## 5574713 – Choline/carnitine acyltransferase domain-containing protein, Aedes aegypti

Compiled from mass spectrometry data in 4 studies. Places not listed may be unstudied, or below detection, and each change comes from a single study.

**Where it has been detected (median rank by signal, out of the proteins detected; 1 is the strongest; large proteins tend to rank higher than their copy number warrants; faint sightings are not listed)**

* midgut | no. 360 of 2900 (1 study)
* Aag-2 cells (Aedes aegypti with Chikungunya virus) | no. 270 of 1300 (1 study)
* Aag-2 cells | no. 300 of 1400 (1 study)
* testis (Aedes aegypti with Wolbachia pipientis) | no. 520 of 2400 (1 study)
* larva | no. 360 of 860 (1 study)

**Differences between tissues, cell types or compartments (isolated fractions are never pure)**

* early embryo vs testis — Aedes aegypti — 11x lower (n=3)